TEKT1 (Tektin), Sus scrofa [F1RGN9]

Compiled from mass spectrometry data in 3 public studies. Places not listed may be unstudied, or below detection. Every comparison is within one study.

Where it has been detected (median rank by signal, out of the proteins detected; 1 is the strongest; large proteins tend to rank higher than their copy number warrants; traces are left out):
• sperm; no. 220 of 1700 (1 study)
• sperm; no. 300 of 1800 (1 study)
• ileal contents; no. 190 of 270 (1 study)